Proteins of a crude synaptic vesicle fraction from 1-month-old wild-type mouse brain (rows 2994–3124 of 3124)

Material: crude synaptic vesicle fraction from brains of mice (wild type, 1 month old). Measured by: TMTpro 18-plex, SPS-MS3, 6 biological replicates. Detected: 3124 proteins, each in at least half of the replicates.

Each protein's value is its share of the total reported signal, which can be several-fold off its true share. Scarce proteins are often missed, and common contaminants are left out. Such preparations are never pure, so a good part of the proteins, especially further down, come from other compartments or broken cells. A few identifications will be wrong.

- Snx9 (Sorting nexin-9) — 11 ppm, usual location: cytoplasmic vesicle membrane and cell membrane
- Ccdc51 (Mitochondrial potassium channel) — 11 ppm, usual location: mitochondrion
- C2cd5 (C2 domain-containing protein 5) — 11 ppm, usual location: cytoplasmic vesicle membrane and cytoplasm
- Kcnmb4 (Calcium-activated potassium channel subunit beta-4) — 11 ppm, usual location: membrane
- Cpox (Oxygen-dependent coproporphyrinogen-III oxidase, mitochondrial) — 11 ppm, usual location: mitochondrion
- Pex5 (Peroxisomal targeting signal 1 receptor) — 11 ppm, usual location: cytoplasm and cytosol
- Evl (Ena/VASP-like protein) — 11 ppm, usual location: cytoplasm and cytoskeleton
- Yme1l1 (ATP-dependent zinc metalloprotease YME1L1) — 11 ppm, usual location: mitochondrion
- Pick1 (PRKCA-binding protein) — 10 ppm, usual location: cytoplasm and perinuclear region
- Pin4 (Peptidyl-prolyl cis-trans isomerase NIMA-interacting 4) — 10 ppm, usual location: nucleus and nucleolus
- Jcad (Junctional cadherin 5-associated protein) — 10 ppm, usual location: cell junction and adherens junction
- Lrrc47 (Leucine-rich repeat-containing protein 47) — 10 ppm
- Shc3 (SHC-transforming protein 3) — 10 ppm
- Lclat1 (Lysocardiolipin acyltransferase 1) — 10 ppm, usual location: endoplasmic reticulum
- Maneal (Glycoprotein endo-alpha-1,2-mannosidase-like protein) — 10 ppm, usual location: Golgi
- Nars2 (Asparaginyl-tRNA synthetase) — 10 ppm, usual location: mitochondrion
- Vezt (Vezatin) — 10 ppm, usual location: cell membrane and cell projection
- Nckipsd (NCK-interacting protein with SH3 domain) — 10 ppm, usual location: nucleus
- Stum (Protein stum homolog) — 10 ppm, usual location: membrane
- Psme2 (Proteasome activator complex subunit 2) — 10 ppm
- Cr1l (Complement component receptor 1-like protein) — 10 ppm, usual location: membrane
- Nrp2 (Neuropilin-2) — 10 ppm, usual location: membrane
- Ddx19a (ATP-dependent RNA helicase DDX19A) — 10 ppm, usual location: cytoplasm and nucleus
- Mboat7 (Membrane-bound acylglycerophosphatidylinositol O-acyltransferase MBOAT7) — 10 ppm, usual location: endoplasmic reticulum
- Tmem177 (Transmembrane protein 177) — 10 ppm, usual location: mitochondrion
- Abhd14b (Putative protein-lysine deacylase ABHD14B) — 10 ppm, usual location: cytoplasm and nucleus
- Rell2 (RELT-like protein 2) — 10 ppm, usual location: cell membrane
- Ralgapb (Ral GTPase-activating protein subunit beta) — 10 ppm
- Kazn (Kazrin) — 10 ppm, usual location: cell junction and nucleus
- Slitrk4 (SLIT and NTRK-like protein 4) — 10 ppm, usual location: membrane and cell membrane
- Isyna1 (Inositol-3-phosphate synthase 1) — 10 ppm, usual location: cytoplasm
- Wasf2 (Actin-binding protein WASF2) — 9.9 ppm, usual location: cytoplasm and cytoskeleton
- Txndc12 (Thioredoxin domain-containing protein 12) — 9.9 ppm, usual location: endoplasmic reticulum
- Cntn3 (Contactin-3) — 9.9 ppm, usual location: cell membrane
- Nploc4 (Nuclear protein localization protein 4 homolog) — 9.9 ppm, usual location: cytoplasm and cytosol
- Pgm3 (Phosphoacetylglucosamine mutase) — 9.9 ppm
- Cyp2d26 (Cytochrome P450 2D26) — 9.9 ppm, usual location: endoplasmic reticulum and microsome membrane
- Snx25 (Sorting nexin-25) — 9.9 ppm, usual location: endosome membrane
- Dgkq (Diacylglycerol kinase theta) — 9.8 ppm, usual location: cytoplasm and cytosol
- Cars2 (Probable cysteine--tRNA ligase, mitochondrial) — 9.8 ppm, usual location: mitochondrion
- Glce (D-glucuronyl C5-epimerase) — 9.7 ppm, usual location: Golgi
- Arpc1b (Actin-related protein 2/3 complex subunit 1B) — 9.7 ppm, usual location: cytoplasm and cytoskeleton
- Kcnc3 (Voltage-gated potassium channel KCNC3) — 9.6 ppm, usual location: cell membrane and presynaptic cell membrane
- Ndufaf7 (Protein arginine methyltransferase NDUFAF7, mitochondrial) — 9.6 ppm, usual location: mitochondrion
- Gabra6 (Gamma-aminobutyric acid receptor subunit alpha-6) — 9.6 ppm, usual location: postsynaptic cell membrane and cell membrane
- Timmdc1 (Complex I assembly factor TIMMDC1, mitochondrial) — 9.6 ppm, usual location: mitochondrion
- Atpaf2 (ATP synthase mitochondrial F1 complex assembly factor 2) — 9.5 ppm, usual location: mitochondrion
- Tmem266 (Transmembrane protein 266) — 9.5 ppm, usual location: cell projection and dendrite
- Q8R092 (Protein C1orf43 homolog) — 9.5 ppm, usual location: membrane and Golgi
- Ephb1 (Ephrin type-B receptor 1) — 9.5 ppm, usual location: cell membrane and early endosome membrane
- Stk16 (Serine/threonine-protein kinase 16) — 9.5 ppm, usual location: cytoplasm and perinuclear region
- Ppp1r13b (Apoptosis-stimulating of p53 protein 1) — 9.4 ppm, usual location: cytoplasm and nucleus
- Kcnc1 (Voltage-gated potassium channel KCNC1) — 9.3 ppm, usual location: cell membrane and cell projection
- Katnb1 (Katanin p80 WD40 repeat-containing subunit B1) — 9.3 ppm, usual location: cytoplasm and cytoskeleton
- Coro2a (Coronin-2A) — 9.2 ppm
- Vps36 (Vacuolar protein-sorting-associated protein 36) — 9.2 ppm, usual location: cytoplasm and endosome
- Cpne3 (Copine-3) — 9.2 ppm, usual location: nucleus and cytoplasm
- Gbe1 (1,4-alpha-glucan-branching enzyme) — 9.2 ppm
- Ptprt (Receptor-type tyrosine-protein phosphatase T) — 9.2 ppm, usual location: membrane
- Wwp1 (NEDD4-like E3 ubiquitin-protein ligase WWP1) — 9.1 ppm, usual location: cytoplasm and cell membrane
- Clstn3 (Calsyntenin-3) — 9.1 ppm, usual location: postsynaptic cell membrane and endoplasmic reticulum
- Dennd11 (DENN domain-containing protein 11) — 9 ppm
- Prrc2c (Protein PRRC2C) — 9 ppm, usual location: cytoplasm and stress granule
- Commd6 (COMM domain-containing protein 6) — 8.9 ppm, usual location: nucleus and cytoplasm
- Ephb6 (Ephrin type-B receptor 6) — 8.9 ppm, usual location: cell membrane and secreted
- Ubp1 (Upstream-binding protein 1) — 8.9 ppm, usual location: nucleus
- Washc2 (WASH complex subunit 2) — 8.9 ppm, usual location: early endosome membrane and cell membrane
- Enpp2 (Autotaxin) — 8.9 ppm, usual location: secreted
- Nit1 (Deaminated glutathione amidase) — 8.7 ppm, usual location: mitochondrion and cytoplasm
- Tiam2 (Rho guanine nucleotide exchange factor TIAM2) — 8.7 ppm, usual location: cytoplasm and cell projection
- Heatr5b (HEAT repeat-containing protein 5B) — 8.7 ppm, usual location: cytoplasm and perinuclear region
- Rftn1 (Raftlin) — 8.7 ppm, usual location: cell membrane and cytoplasm
- Golga3 (Golgin subfamily A member 3) — 8.7 ppm, usual location: cytoplasm and Golgi
- Ndufv3 (NADH dehydrogenase [ubiquinone] flavoprotein 3, mitochondrial) — 8.7 ppm, usual location: mitochondrion
- Dglucy (D-glutamate cyclase, mitochondrial) — 8.7 ppm, usual location: mitochondrion
- Unc13c (Protein unc-13 homolog C) — 8.7 ppm, usual location: cytoplasm and membrane
- Rgma (Repulsive guidance molecule A) — 8.6 ppm, usual location: cell membrane
- Fbxo7 (F-box only protein 7) — 8.6 ppm, usual location: cytoplasm and nucleus
- Alg5 (Dolichyl-phosphate beta-glucosyltransferase) — 8.6 ppm, usual location: endoplasmic reticulum
- Coq6 (Ubiquinone biosynthesis monooxygenase COQ6, mitochondrial) — 8.5 ppm, usual location: mitochondrion and Golgi
- Spns1 (Protein spinster homolog 1) — 8.5 ppm, usual location: lysosome
- Timm17b (Mitochondrial import inner membrane translocase subunit Tim17-B) — 8.4 ppm, usual location: mitochondrion
- Bcat2 (Branched-chain-amino-acid aminotransferase, mitochondrial) — 8.4 ppm, usual location: mitochondrion
- Mast1 (Microtubule-associated serine/threonine-protein kinase 1) — 8.3 ppm, usual location: cell membrane and cytoplasm
- Wipf3 (WAS/WASL-interacting protein family member 3) — 8.3 ppm, usual location: cytoplasm
- Elp3 (Elongator complex protein 3) — 8.3 ppm, usual location: cytoplasm and nucleus
- Stmn4 (Stathmin-4) — 8.2 ppm, usual location: Golgi and cell projection
- Dmxl1 (DmX-like protein 1) — 8.2 ppm
- Hsd11b1 (11-beta-hydroxysteroid dehydrogenase 1) — 8.2 ppm, usual location: endoplasmic reticulum
- Map2k7 (Dual specificity mitogen-activated protein kinase kinase 7) — 8.2 ppm, usual location: nucleus and cytoplasm
- Snrk (SNF-related serine/threonine-protein kinase) — 8.1 ppm, usual location: nucleus
- Ampd2 (AMP deaminase 2) — 8.1 ppm
- Glrx2 (Glutaredoxin-2, mitochondrial) — 8.1 ppm, usual location: mitochondrion and nucleus
- Mtmr7 (Phosphatidylinositol-3-phosphate phosphatase MTMR7) — 8.1 ppm, usual location: cytoplasm and endomembrane system
- Hsd17b8 ((3R)-3-hydroxyacyl-CoA dehydrogenase) — 8 ppm, usual location: mitochondrion
- Rhot2 (Mitochondrial Rho GTPase 2) — 7.9 ppm, usual location: mitochondrion
- Mrpl50 (Large ribosomal subunit protein mL50) — 7.9 ppm, usual location: mitochondrion
- Ube3b (Ubiquitin-protein ligase E3B) — 7.9 ppm, usual location: postsynaptic density
- Kcnab3 (Voltage-gated potassium channel subunit beta-3) — 7.8 ppm, usual location: cytoplasm
- Sos1 (Son of sevenless homolog 1) — 7.8 ppm
- Neto1 (Neuropilin and tolloid-like protein 1) — 7.7 ppm, usual location: membrane and postsynaptic density membrane
- Cx3cl1 (Fractalkine) — 7.6 ppm, usual location: cell membrane and secreted
- Ube4a (Ubiquitin conjugation factor E4 A) — 7.6 ppm, usual location: cytoplasm
- Cacng4 (Voltage-dependent calcium channel gamma-4 subunit) — 7.6 ppm, usual location: cell membrane
- Nlgn1 (Neuroligin-1) — 7.6 ppm, usual location: cell membrane and postsynaptic density
- Dtnb (Dystrobrevin beta) — 7.6 ppm, usual location: cytoplasm and postsynaptic density
- Yjefn3 (YjeF N-terminal domain-containing protein 3) — 7.6 ppm
- Ehbp1 (EH domain-binding protein 1) — 7.6 ppm, usual location: cytoplasm and membrane
- Hacl1 (2-hydroxyacyl-CoA lyase 1) — 7.6 ppm, usual location: peroxisome
- Cox6a1 (Cytochrome c oxidase subunit 6A1, mitochondrial) — 7.4 ppm, usual location: mitochondrion
- Carhsp1 (Calcium-regulated heat stable protein 1) — 7.4 ppm, usual location: cytoplasm and p-body
- Ptgs1 (Prostaglandin G/H synthase 1) — 7.4 ppm, usual location: microsome membrane and endoplasmic reticulum
- Lzts1 (Leucine zipper putative tumor suppressor 1) — 7.3 ppm, usual location: cytoplasm and cell membrane
- Kcnj6 (G protein-activated inward rectifier potassium channel 2) — 7.3 ppm, usual location: membrane
- P01864 (Ig gamma-2A chain C region secreted form) — 7 ppm, usual location: secreted
- Phaf1 (Phagosome assembly factor 1) — 6.8 ppm, usual location: cytoplasm and preautophagosomal structure
- Cds1 (Phosphatidate cytidylyltransferase 1) — 6.7 ppm, usual location: endoplasmic reticulum
- Hhatl (Protein-cysteine N-palmitoyltransferase HHAT-like protein) — 6.6 ppm, usual location: endoplasmic reticulum
- Iqgap2 (Ras GTPase-activating-like protein IQGAP2) — 6.6 ppm
- Tmem9b (Transmembrane protein 9B) — 6.5 ppm, usual location: lysosome and early endosome membrane
- Rasa2 (Ras GTPase-activating protein 2) — 6.5 ppm, usual location: cell membrane
- Map7d1 (MAP7 domain-containing protein 1) — 6.4 ppm, usual location: cytoplasm and cytoskeleton
- Acp6 (Lysophosphatidic acid phosphatase type 6) — 6.4 ppm, usual location: mitochondrion
- Coq8a (Atypical kinase COQ8A, mitochondrial) — 6.4 ppm, usual location: mitochondrion
- Kcnip2 (A-type potassium channel modulatory protein KCNIP2) — 6.4 ppm, usual location: cell membrane
- Mlf2 (Myeloid leukemia factor 2) — 6.3 ppm, usual location: cytoplasm and nucleus
- Vti1a (Vesicle transport through interaction with t-SNAREs homolog 1A) — 6.3 ppm, usual location: Golgi
- Rras (Ras-related protein R-Ras) — 6.3 ppm, usual location: cell membrane
- Gpr37 (Prosaposin receptor GPR37) — 6.3 ppm, usual location: cell projection and dendrite
- Lgi4 (Leucine-rich repeat LGI family member 4) — 5.9 ppm, usual location: secreted
- Cnpy4 (Protein canopy homolog 4) — 5.3 ppm, usual location: secreted